**Haloferax volcanii phoU3 – PhoU domain protein**

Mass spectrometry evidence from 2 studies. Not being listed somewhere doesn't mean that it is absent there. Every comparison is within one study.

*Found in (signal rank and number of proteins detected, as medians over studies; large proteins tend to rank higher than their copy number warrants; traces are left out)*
  cultured cells [#470 of 2200 (1 study)]

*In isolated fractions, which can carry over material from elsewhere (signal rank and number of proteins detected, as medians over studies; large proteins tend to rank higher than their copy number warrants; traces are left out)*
  cultured cells, membranes [#420 of 2200 (1 study)]
  cultured cells, soluble fraction [#470 of 2200 (1 study)]